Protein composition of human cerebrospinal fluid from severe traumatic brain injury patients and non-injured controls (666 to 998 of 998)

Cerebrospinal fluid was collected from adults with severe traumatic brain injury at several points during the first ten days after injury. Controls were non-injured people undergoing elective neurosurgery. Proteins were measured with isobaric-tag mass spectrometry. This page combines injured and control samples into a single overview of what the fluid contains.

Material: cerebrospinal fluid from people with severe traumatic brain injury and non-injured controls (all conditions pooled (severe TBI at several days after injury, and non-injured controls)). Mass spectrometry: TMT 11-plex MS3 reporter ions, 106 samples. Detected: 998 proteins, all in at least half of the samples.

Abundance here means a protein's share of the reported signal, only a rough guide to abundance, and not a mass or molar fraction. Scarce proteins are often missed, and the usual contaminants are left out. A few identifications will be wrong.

| gene | protein | abundance (ppm) | detected in |
| --- | --- | --- | --- |
| CAPZA1 | F-actin-capping protein subunit alpha-1 | 3.3 | 102/106 |
| TBCA | Tubulin-specific chaperone A | 3.2 | 83/106 |
| PTMS | Parathymosin | 3.2 | 68/106 |
| NHERF1 | Na(+)/H(+) exchange regulatory cofactor NHE-RF1 | 3.2 | 96/106 |
| IGKV1-27 | Immunoglobulin kappa variable 1-27 | 3.2 | 87/106 |
| SPTA1 | Spectrin alpha chain, erythrocytic 1 | 3.2 | 82/106 |
| SCG5 | Neuroendocrine protein 7B2 | 3.2 | 92/106 |
| RAP1B/RAP1A/RAP1BL | Ras-related protein Rap-1b | 3.1 | 95/106 |
| PTPA | Serine/threonine-protein phosphatase 2A activator | 3.1 | 100/106 |
| MYL12A/MYL12B/MYL9 | Myosin regulatory light chain 12A | 3.1 | 95/106 |
| CANT1 | Soluble calcium-activated nucleotidase 1 | 3.1 | 85/106 |
| PROZ | Vitamin K-dependent protein Z | 3.1 | 102/106 |
| MAN2A2 | Alpha-mannosidase 2x | 3.1 | 101/106 |
| RAB1B/RAB1C | Ras-related protein Rab-1B | 3.1 | 101/106 |
| AXL | Tyrosine-protein kinase receptor UFO | 3.1 | 92/106 |
| FUCA1 | Tissue alpha-L-fucosidase | 3 | 101/106 |
| RELN | Reelin | 3 | 82/106 |
| CAPZA2 | F-actin-capping protein subunit alpha-2 | 3 | 92/106 |
| FCGR3B | Low affinity immunoglobulin gamma Fc region receptor III-B | 3 | 90/106 |
| PRAP1 | Proline-rich acidic protein 1 | 3 | 102/106 |
| BIN1 | Myc box-dependent-interacting protein 1 | 3 | 102/106 |
| IGLV1-36 | Immunoglobulin lambda variable 1-36 | 3 | 101/106 |
| TXNDC17 | Thioredoxin domain-containing protein 17 | 3 | 81/106 |
| ADAMTS1 | A disintegrin and metalloproteinase with thrombospondin motifs 1 | 3 | 102/106 |
| IGHV2-70D | Immunoglobulin heavy variable 2-70D | 2.9 | 99/106 |
| CRYAB | Alpha-crystallin B chain | 2.9 | 74/106 |
| F11 | Coagulation factor XI | 2.9 | 88/106 |
| ICAM2 | Intercellular adhesion molecule 2 | 2.9 | 104/106 |
| ATP1B1 | Sodium/potassium-transporting ATPase subunit beta-1 | 2.8 | 85/106 |
| IGKV1-13/IGKV1D-13 | Immunoglobulin kappa variable 1-13 | 2.8 | 100/106 |
| CNP | 2',3'-cyclic-nucleotide 3'-phosphodiesterase | 2.8 | 83/106 |
| WARS1 | Tryptophan--tRNA ligase, cytoplasmic | 2.8 | 101/106 |
| CA3 | Carbonic anhydrase 3 | 2.8 | 79/106 |
| TUBB2A | Tubulin beta-2A chain | 2.8 | 91/106 |
| MBL2 | Mannose-binding protein C | 2.8 | 99/106 |
| MFAP4 | Microfibril-associated glycoprotein 4 | 2.8 | 89/106 |
| S100A11 | Protein S100-A11 | 2.7 | 101/106 |
| CLIC4 | Chloride intracellular channel protein 4 | 2.7 | 93/106 |
| NPM1 | Nucleophosmin | 2.7 | 102/106 |
| L1CAM | Neural cell adhesion molecule L1 | 2.7 | 100/106 |
| LRP1 | Prolow-density lipoprotein receptor-related protein 1 | 2.7 | 90/106 |
| EEF2 | Elongation factor 2 | 2.7 | 102/106 |
| CTSG | Cathepsin G | 2.7 | 82/106 |
| LRRC4B | Leucine-rich repeat-containing protein 4B | 2.6 | 72/106 |
| EPB41 | Protein 4.1 | 2.6 | 81/106 |
| HLA-C | HLA class I histocompatibility antigen, C alpha chain | 2.6 | 100/106 |
| CSF1 | Macrophage colony-stimulating factor 1 | 2.6 | 104/106 |
| TFRC | Transferrin receptor protein 1 | 2.6 | 83/106 |
| CEL | Bile salt-activated lipase | 2.6 | 96/106 |
| C16orf89 | UPF0764 protein C16orf89 | 2.6 | 81/106 |
| ECM2 | Extracellular matrix protein 2 | 2.5 | 89/106 |
| AQP1 | Aquaporin-1 | 2.5 | 99/106 |
| PROCR | Endothelial protein C receptor | 2.5 | 102/106 |
| HNRNPC | Heterogeneous nuclear ribonucleoproteins C1/C2 | 2.5 | 90/106 |
| MAPT | Microtubule-associated protein tau | 2.5 | 92/106 |
| PSMA7/PSMA8 | Proteasome subunit alpha type-7 | 2.5 | 101/106 |
| EIF4A2 | Eukaryotic initiation factor 4A-II | 2.5 | 96/106 |
| PPIC | Peptidyl-prolyl cis-trans isomerase C | 2.5 | 103/106 |
| OLFML3 | Olfactomedin-like protein 3 | 2.5 | 97/106 |
| MDH2 | Malate dehydrogenase, mitochondrial | 2.5 | 91/106 |
| GNS | N-acetylglucosamine-6-sulfatase | 2.5 | 104/106 |
| PIGR | Polymeric immunoglobulin receptor | 2.4 | 101/106 |
| PFN2 | Profilin-2 | 2.4 | 93/106 |
| PTN | Pleiotrophin | 2.4 | 91/106 |
| LAP3 | Cytosol aminopeptidase | 2.4 | 94/106 |
| TUBB4A | Tubulin beta-4A chain | 2.4 | 85/106 |
| LPA | Apolipoprotein(a) | 2.4 | 96/106 |
| MOG | Myelin-oligodendrocyte glycoprotein | 2.4 | 86/106 |
| PVR | Poliovirus receptor | 2.4 | 91/106 |
| CA8 | Carbonic anhydrase-related protein | 2.4 | 88/106 |
| SPINT2 | Kunitz-type protease inhibitor 2 | 2.4 | 61/106 |
| PGLS | 6-phosphogluconolactonase | 2.4 | 96/106 |
| ADAM9 | Disintegrin and metalloproteinase domain-containing protein 9 | 2.4 | 61/106 |
| LAIR1 | Leukocyte-associated immunoglobulin-like receptor 1 | 2.3 | 89/106 |
| PENK | Proenkephalin-A | 2.3 | 101/106 |
| GGCT | Gamma-glutamylcyclotransferase | 2.3 | 103/106 |
| THBS2 | Thrombospondin-2 | 2.3 | 85/106 |
| FCN2 | Ficolin-2 | 2.3 | 97/106 |
| HMGB1/HMGB1P1 | High mobility group protein B1 | 2.3 | 70/106 |
| PRDX3 | Thioredoxin-dependent peroxide reductase, mitochondrial | 2.3 | 99/106 |
| IGKV1-8/IGKV1-9 | Immunoglobulin kappa variable 1-8 | 2.3 | 98/106 |
| HNRNPA1/HNRNPA1L2 | Heterogeneous nuclear ribonucleoprotein A1 | 2.3 | 88/106 |
| CAPZB | F-actin-capping protein subunit beta | 2.3 | 80/106 |
| PSMA2 | Proteasome subunit alpha type-2 | 2.3 | 102/106 |
| GSS | Glutathione synthetase | 2.2 | 91/106 |
| FGFR1 | Fibroblast growth factor receptor 1 | 2.2 | 89/106 |
| IGHV3-53/IGHV3-66 | Immunoglobulin heavy variable 3-53 | 2.2 | 100/106 |
| ENOPH1 | Enolase-phosphatase E1 | 2.2 | 91/106 |
| TMEM132A | Transmembrane protein 132A | 2.2 | 93/106 |
| PTMA | Prothymosin alpha | 2.2 | 92/106 |
| FMOD | Fibromodulin | 2.2 | 101/106 |
| SUSD5 | Sushi domain-containing protein 5 | 2.2 | 73/106 |
| SLC2A1 | Solute carrier family 2, facilitated glucose transporter member 1 | 2.1 | 77/106 |
| CGREF1 | Cell growth regulator with EF hand domain protein 1 | 2.1 | 102/106 |
| ADA2 | Adenosine deaminase 2 | 2.1 | 63/106 |
| CDH4 | Cadherin-4 | 2.1 | 92/106 |
| POMGNT1 | Protein O-linked-mannose beta-1,2-N-acetylglucosaminyltransferase 1 | 2.1 | 92/106 |
| NUCKS1 | Nuclear ubiquitous casein and cyclin-dependent kinase substrate 1 | 2.1 | 78/106 |
| PPP3CA | Protein phosphatase 3 catalytic subunit alpha | 2.1 | 84/106 |
| CTSC | Dipeptidyl peptidase 1 | 2.1 | 79/106 |
| B4GALT1 | Beta-1,4-galactosyltransferase 1 | 2.1 | 87/106 |
| ACTR3 | Actin-related protein 3 | 2.1 | 101/106 |
| GLRX | Glutaredoxin-1 | 2 | 71/106 |
| PLEK | Pleckstrin | 2 | 78/106 |
| TREM2 | Triggering receptor expressed on myeloid cells 2 | 2 | 91/106 |
| SPOCK1 | Testican-1 | 2 | 73/106 |
| NEFH | Neurofilament heavy polypeptide | 2 | 62/106 |
| TWF2 | Twinfilin-2 | 1.9 | 99/106 |
| SIGLEC14/SIGLEC5 | Sialic acid-binding Ig-like lectin 14 | 1.9 | 103/106 |
| MRC1 | Macrophage mannose receptor 1 | 1.9 | 82/106 |
| GLDN | Gliomedin | 1.9 | 89/106 |
| IGKV1D-39/IGKV1-39 | Immunoglobulin kappa variable 1D-39 | 1.9 | 81/106 |
| PSMB3 | Proteasome subunit beta type-3 | 1.8 | 83/106 |
| DDAH2 | Putative hydrolase DDAH2 | 1.8 | 82/106 |
| UGP2 | UTP--glucose-1-phosphate uridylyltransferase | 1.8 | 81/106 |
| RIDA | 2-iminobutanoate/2-iminopropanoate deaminase | 1.8 | 70/106 |
| FBN1 | Fibrillin-1 | 1.8 | 98/106 |
| RAB11B/RAB11A | Ras-related protein Rab-11B | 1.8 | 92/106 |
| MAPRE1 | Microtubule-associated protein RP/EB family member 1 | 1.7 | 64/106 |
| AKR1A1 | Aldo-keto reductase family 1 member A1 | 1.7 | 90/106 |
| MYDGF | Myeloid-derived growth factor | 1.7 | 92/106 |
| IGHV1-3 | Immunoglobulin heavy variable 1-3 | 1.7 | 89/106 |
| EFNA1 | Ephrin-A1 | 1.7 | 81/106 |
| PSMA6 | Proteasome subunit alpha type-6 | 1.7 | 91/106 |
| SLC5A5 | Sodium/iodide cotransporter | 1.7 | 92/106 |
| LTBP2 | Latent-transforming growth factor beta-binding protein 2 | 1.7 | 84/106 |
| PALM | Paralemmin-1 | 1.7 | 104/106 |
| HSPA4 | Heat shock 70 kDa protein 4 | 1.6 | 74/106 |
| CAND1 | Cullin-associated NEDD8-dissociated protein 1 | 1.6 | 97/106 |
| ANP32A | Acidic leucine-rich nuclear phosphoprotein 32 family member A | 1.6 | 69/106 |
| NAMPT | Nicotinamide phosphoribosyltransferase | 1.6 | 60/106 |
| ARPC3 | Actin-related protein 2/3 complex subunit 3 | 1.6 | 102/106 |
| RAB6B | Ras-related protein Rab-6B | 1.6 | 92/106 |
| HDHD2 | Haloacid dehalogenase-like hydrolase domain-containing protein 2 | 1.6 | 101/106 |
| ABHD14B | Putative protein-lysine deacylase ABHD14B | 1.5 | 68/106 |
| ALDH9A1 | 4-trimethylaminobutyraldehyde dehydrogenase | 1.5 | 75/106 |
| IGHV3-13 | Immunoglobulin heavy variable 3-13 | 1.5 | 92/106 |
| RAD23B | UV excision repair protein RAD23 homolog B | 1.5 | 91/106 |
| PSME2 | Proteasome activator complex subunit 2 | 1.5 | 97/106 |
| KLK11 | Kallikrein-11 | 1.5 | 65/106 |
| NCL | Nucleolin | 1.5 | 88/106 |
| SERPINE2 | Glia-derived nexin | 1.5 | 73/106 |
| RPLP2 | Large ribosomal subunit protein P2 | 1.5 | 89/106 |
| ADH5 | Alcohol dehydrogenase class-3 | 1.5 | 63/106 |
| SEPTIN7 | Septin-7 | 1.5 | 67/106 |
| EPDR1 | Mammalian ependymin-related protein 1 | 1.4 | 92/106 |
| SLC39A12 | Zinc transporter ZIP12 | 1.4 | 80/106 |
| ADH1B | All-trans-retinol dehydrogenase [NAD(+)] ADH1B | 1.4 | 60/106 |
| NPTX2 | Neuronal pentraxin-2 | 1.4 | 89/106 |
| GOT2 | Aspartate aminotransferase, mitochondrial | 1.4 | 71/106 |
| TPM1 | Tropomyosin alpha-1 chain | 1.4 | 79/106 |
| PSMA4 | Proteasome subunit alpha type-4 | 1.4 | 90/106 |
| HAGH | Hydroxyacylglutathione hydrolase, mitochondrial | 1.4 | 78/106 |
| RAD23A | UV excision repair protein RAD23 homolog A | 1.4 | 79/106 |
| H2BC21/H2BC3/H2BC17/… | Histone H2B type 2-E | 1.4 | 68/106 |
| TUBB3 | Tubulin beta-3 chain | 1.4 | 80/106 |
| SRGN | Serglycin | 1.4 | 82/106 |
| NUDT5 | ADP-sugar pyrophosphatase | 1.4 | 78/106 |
| SRI | Sorcin | 1.3 | 79/106 |
| CELSR2 | Cadherin EGF LAG seven-pass G-type receptor 2 | 1.3 | 72/106 |
| SLC39A10 | Zinc transporter ZIP10 | 1.3 | 91/106 |
| CD109 | CD109 antigen | 1.3 | 93/106 |
| TYRO3 | Tyrosine-protein kinase receptor TYRO3 | 1.3 | 62/106 |
| IL18BP | Interleukin-18-binding protein | 1.3 | 88/106 |
| SEMA6D | Semaphorin-6D | 1.3 | 83/106 |
| AMPH | Amphiphysin | 1.3 | 90/106 |
| PEPD | Xaa-Pro dipeptidase | 1.2 | 97/106 |
| CTSF | Cathepsin F | 1.2 | 73/106 |
| CRISP3 | Cysteine-rich secretory protein 3 | 1.2 | 101/106 |
| TMSB10 | Thymosin beta-10 | 1.2 | 88/106 |
| IL1RAP | Interleukin-1 receptor accessory protein | 1.2 | 91/106 |
| MMP8 | Neutrophil collagenase | 1.2 | 78/106 |
| FBLN2 | Fibulin-2 | 1.2 | 99/106 |
| DSC2 | Desmocollin-2 | 1.2 | 57/106 |
| CDH6 | Cadherin-6 | 1.2 | 71/106 |
| IGLV5-39/IGLV5-45 | Immunoglobulin lambda variable 5-39 | 1.2 | 99/106 |
| FOLR2 | Folate receptor beta | 1.2 | 76/106 |
| CLTC | Clathrin heavy chain 1 | 1.2 | 87/106 |
| PLOD1 | Procollagen-lysine,2-oxoglutarate 5-dioxygenase 1 | 1.2 | 94/106 |
| COL5A1 | Collagen alpha-1(V) chain | 1.2 | 65/106 |
| PCDH1 | Protocadherin-1 | 1.2 | 90/106 |
| HTRA1 | Serine protease HTRA1 | 1.2 | 89/106 |
| LGALS3 | Galectin-3 | 1.2 | 68/106 |
| IGHV1-2 | Immunoglobulin heavy variable 1-2 | 1.2 | 84/106 |
| PTX3 | Pentraxin-related protein PTX3 | 1.2 | 93/106 |
| IGLV3-1 | Immunoglobulin lambda variable 3-1 | 1.1 | 66/106 |
| PTPRF | Receptor-type tyrosine-protein phosphatase F | 1.1 | 86/106 |
| NTRK2 | BDNF/NT-3 growth factors receptor | 1.1 | 83/106 |
| ANK1 | Ankyrin-1 | 1.1 | 57/106 |
| FOLR1 | Folate receptor alpha | 1.1 | 62/106 |
| IGKV6D-21 | Immunoglobulin kappa variable 6D-21 | 1.1 | 88/106 |
| GYPA | Glycophorin-A | 1.1 | 67/106 |
| GALNT2 | Polypeptide N-acetylgalactosaminyltransferase 2 | 1.1 | 89/106 |
| MARCKSL1 | MARCKS-related protein | 1.1 | 79/106 |
| SLC3A2 | Amino acid transporter heavy chain SLC3A2 | 1.1 | 81/106 |
| CAST | Calpastatin | 1.1 | 57/106 |
| IFI30 | Gamma-interferon-inducible lysosomal thiol reductase | 1 | 90/106 |
| PDCD6IP | Programmed cell death 6-interacting protein | 1 | 84/106 |
| CCL14 | C-C motif chemokine 14 | 1 | 72/106 |
| CDH11 | Cadherin-11 | 0.98 | 68/106 |
| CORO1C | Coronin-1C | 0.98 | 73/106 |
| TCN2 | Transcobalamin-2 | 0.98 | 54/106 |
| VASP | Vasodilator-stimulated phosphoprotein | 0.98 | 89/106 |
| MAPK1 | Mitogen-activated protein kinase 1 | 0.98 | 79/106 |
| GFRA2 | GDNF family receptor alpha-2 | 0.97 | 68/106 |
| VAPA | Vesicle-associated membrane protein-associated protein A | 0.97 | 78/106 |
| PSMB1 | Proteasome subunit beta type-1 | 0.96 | 66/106 |
| MASP2 | Mannan-binding lectin serine protease 2 | 0.94 | 78/106 |
| JAM3 | Junctional adhesion molecule C | 0.93 | 93/106 |
| CLSTN3 | Calsyntenin-3 | 0.92 | 65/106 |
| SPON1 | Spondin-1 | 0.91 | 85/106 |
| MMRN1 | Multimerin-1 | 0.89 | 67/106 |
| LIPA | Lysosomal acid lipase/cholesteryl ester hydrolase | 0.88 | 65/106 |
| EPB41L3 | Band 4.1-like protein 3 | 0.88 | 60/106 |
| GRIA4 | Glutamate receptor 4 | 0.88 | 77/106 |
| ADGRL1 | Adhesion G protein-coupled receptor L1 | 0.88 | 67/106 |
| CNTNAP4 | Contactin-associated protein-like 4 | 0.86 | 63/106 |
| CAPN1 | Calpain-1 catalytic subunit | 0.86 | 87/106 |
| SLPI | Antileukoproteinase | 0.86 | 71/106 |
| DSG2 | Desmoglein-2 | 0.86 | 83/106 |
| SLITRK1 | SLIT and NTRK-like protein 1 | 0.85 | 72/106 |
| CAMK2A | Calcium/calmodulin-dependent protein kinase type II subunit alpha | 0.85 | 83/106 |
| CLIC6 | Chloride intracellular channel protein 6 | 0.84 | 92/106 |
| MANSC1 | MANSC domain-containing protein 1 | 0.83 | 62/106 |
| BST1 | ADP-ribosyl cyclase/cyclic ADP-ribose hydrolase 2 | 0.82 | 100/106 |
| HSPA2 | Heat shock-related 70 kDa protein 2 | 0.82 | 67/106 |
| ANXA2/ANXA2P2 | Annexin A2 | 0.82 | 81/106 |
| IGLV3-27 | Immunoglobulin lambda variable 3-27 | 0.81 | 88/106 |
| EFEMP2 | EGF-containing fibulin-like extracellular matrix protein 2 | 0.81 | 58/106 |
| ACTR2 | Actin-related protein 2 | 0.8 | 68/106 |
| ADD3 | Gamma-adducin | 0.79 | 61/106 |
| GMFG | Glia maturation factor gamma | 0.76 | 70/106 |
| RBMX | RNA-binding motif protein, X chromosome | 0.76 | 67/106 |
| PLD3 | 5'-3' exonuclease PLD3 | 0.75 | 65/106 |
| SPTB | Spectrin beta chain, erythrocytic | 0.74 | 65/106 |
| EPHA7 | Ephrin type-A receptor 7 | 0.74 | 64/106 |
| CAPS | Calcyphosin | 0.74 | 63/106 |
| IGHV3-48 | Immunoglobulin heavy variable 3-48 | 0.72 | 87/106 |
| MEGF10 | Multiple epidermal growth factor-like domains protein 10 | 0.72 | 88/106 |
| MNDA | Myeloid cell nuclear differentiation antigen | 0.71 | 57/106 |
| LGMN | Legumain | 0.71 | 61/106 |
| EPHA5 | Ephrin type-A receptor 5 | 0.71 | 61/106 |
| LAMC1 | Laminin subunit gamma-1 | 0.69 | 73/106 |
| CNTNAP2 | Contactin-associated protein-like 2 | 0.68 | 82/106 |
| REG1A | Lithostathine-1-alpha | 0.68 | 63/106 |
| IGKV1-12/IGKV1D-12 | Immunoglobulin kappa variable 1-12 | 0.67 | 58/106 |
| CST6 | Cystatin-M | 0.66 | 56/106 |
| SFRP4 | Secreted frizzled-related protein 4 | 0.66 | 53/106 |
| ARPC1B | Actin-related protein 2/3 complex subunit 1B | 0.65 | 65/106 |
| NSFL1C | NSFL1 cofactor p47 | 0.63 | 69/106 |
| EFNB2 | Ephrin-B2 | 0.62 | 67/106 |
| OLFM4 | Olfactomedin-4 | 0.61 | 58/106 |
| RSU1 | Ras suppressor protein 1 | 0.61 | 77/106 |
| AZU1 | Azurocidin | 0.61 | 60/106 |
| CNTFR | Ciliary neurotrophic factor receptor subunit alpha | 0.61 | 85/106 |
| HAPLN2 | Hyaluronan and proteoglycan link protein 2 | 0.61 | 60/106 |
| SMOC1 | SPARC-related modular calcium-binding protein 1 | 0.59 | 60/106 |
| ITM2B | Integral membrane protein 2B | 0.59 | 82/106 |
| INA | Alpha-internexin | 0.58 | 79/106 |
| RTN4RL2 | Reticulon-4 receptor-like 2 | 0.57 | 55/106 |
| PITPNA | Phosphatidylinositol transfer protein alpha isoform | 0.57 | 90/106 |
| CAB39 | Calcium-binding protein 39 | 0.57 | 77/106 |
| AIF1 | Allograft inflammatory factor 1 | 0.57 | 66/106 |
| MAN2A1 | Alpha-mannosidase 2 | 0.56 | 58/106 |
| PPP2R1A | Serine/threonine-protein phosphatase 2A 65 kDa regulatory subunit A alpha isoform | 0.56 | 63/106 |
| PDCD6 | Programmed cell death protein 6 | 0.56 | 76/106 |
| IMPA1 | Inositol monophosphatase 1 | 0.55 | 56/106 |
| CAPNS1 | Calpain small subunit 1 | 0.54 | 66/106 |
| SH3BGRL2 | SH3 domain-binding glutamic acid-rich-like protein 2 | 0.54 | 81/106 |
| STIP1 | Stress-induced-phosphoprotein 1 | 0.54 | 61/106 |
| HNRNPF | Heterogeneous nuclear ribonucleoprotein F | 0.53 | 74/106 |
| GPNMB | Transmembrane glycoprotein NMB | 0.53 | 59/106 |
| RETN | Resistin | 0.53 | 66/106 |
| CALB2 | Calretinin | 0.52 | 84/106 |
| DLD | Dihydrolipoyl dehydrogenase, mitochondrial | 0.52 | 76/106 |
| ARPC4 | Actin-related protein 2/3 complex subunit 4 | 0.51 | 63/106 |
| CMBL | Carboxymethylenebutenolidase homolog | 0.5 | 62/106 |
| H1-5 | Histone H1.5 | 0.5 | 68/106 |
| RDX | Radixin | 0.5 | 67/106 |
| RBP1 | Retinol-binding protein 1 | 0.5 | 60/106 |
| DNER | Delta and Notch-like epidermal growth factor-related receptor | 0.49 | 57/106 |
| CTSA | Lysosomal protective protein | 0.49 | 61/106 |
| SPOCK2 | Testican-2 | 0.48 | 60/106 |
| MAT2A | S-adenosylmethionine synthase isoform type-2 | 0.48 | 71/106 |
| LHPP | Phospholysine phosphohistidine inorganic pyrophosphate phosphatase | 0.48 | 73/106 |
| TNFRSF21 | Tumor necrosis factor receptor superfamily member 21 | 0.47 | 57/106 |
| RGMB | Repulsive guidance molecule B | 0.46 | 69/106 |
| VSNL1 | Visinin-like protein 1 | 0.46 | 53/106 |
| FDPS | Farnesyl pyrophosphate synthase | 0.45 | 57/106 |
| LMAN1 | Protein ERGIC-53 | 0.44 | 58/106 |
| PLIN3 | Perilipin-3 | 0.43 | 75/106 |
| ABI3BP | Target of Nesh-SH3 | 0.43 | 74/106 |
| ATP5F1B | ATP synthase F(1) complex subunit beta, mitochondrial | 0.41 | 53/106 |
| SEMA4B | Semaphorin-4B | 0.41 | 65/106 |
| IGHV1-45 | Immunoglobulin heavy variable 1-45 | 0.4 | 89/106 |
| GANAB | Neutral alpha-glucosidase AB | 0.4 | 58/106 |
| CPLX2/CPLX1 | Complexin-2 | 0.37 | 62/106 |
| DNPH1 | 5-hydroxymethyl-dUMP N-hydrolase | 0.36 | 66/106 |
| PLD4 | 5'-3' exonuclease PLD4 | 0.35 | 54/106 |
| FAH | Fumarylacetoacetase | 0.34 | 53/106 |
| MRC2 | C-type mannose receptor 2 | 0.34 | 64/106 |
| THBS4 | Thrombospondin-4 | 0.34 | 66/106 |
| STC2 | Stanniocalcin-2 | 0.31 | 64/106 |
| PODXL2 | Podocalyxin-like protein 2 | 0.31 | 55/106 |
| PCBP1 | Poly(rC)-binding protein 1 | 0.3 | 66/106 |
| SFRP2 | Secreted frizzled-related protein 2 | 0.3 | 64/106 |
| IQGAP1 | Ras GTPase-activating-like protein IQGAP1 | 0.29 | 72/106 |
| IGLV4-60 | Immunoglobulin lambda variable 4-60 | 0.29 | 69/106 |
| SGCE | Epsilon-sarcoglycan | 0.28 | 59/106 |
| ARPC5 | Actin-related protein 2/3 complex subunit 5 | 0.28 | 55/106 |
| DNAJC3 | DnaJ homolog subfamily C member 3 | 0.27 | 63/106 |
| PCDHGC5 | Protocadherin gamma-C5 | 0.27 | 73/106 |
| ACYP2 | Acylphosphatase-2 | 0.26 | 78/106 |
| PGLYRP1 | Peptidoglycan recognition protein 1 | 0.25 | 61/106 |
| BIN2 | Bridging integrator 2 | 0.24 | 55/106 |
| MANBA | Beta-mannosidase | 0.23 | 59/106 |
| ATP6V1B2 | V-type proton ATPase subunit B, brain isoform | 0.22 | 57/106 |
| DPP3 | Dipeptidyl peptidase 3 | 0.22 | 62/106 |
| ACAT2 | Acetyl-CoA acetyltransferase, cytosolic | 0.21 | 58/106 |
| CHST15 | Carbohydrate sulfotransferase 15 | 0.2 | 53/106 |
| RTN4R | Reticulon-4 receptor | 0.19 | 58/106 |
| ICAM5 | Intercellular adhesion molecule 5 | 0.19 | 54/106 |
| PPP1R1B | Protein phosphatase 1 regulatory subunit 1B | 0.18 | 62/106 |
| PDXP | Chronophin | 0.18 | 55/106 |
| EIF4B | Eukaryotic translation initiation factor 4B | 0.15 | 54/106 |
| TYMP | Thymidine phosphorylase | 0.13 | 62/106 |
| CRK | Adapter molecule crk | 0.12 | 56/106 |
| HK3 | Hexokinase-3 | 0.12 | 53/106 |
| APMAP | Adipocyte plasma membrane-associated protein | 0.092 | 62/106 |
| SEMA3G | Semaphorin-3G | 0.091 | 68/106 |
| ABRACL | Costars family protein ABRACL | 0.09 | 60/106 |
| DCLK1 | Serine/threonine-protein kinase DCLK1 | 0.087 | 56/106 |
| HLA-B | HLA class I histocompatibility antigen, B alpha chain | 0.064 | 58/106 |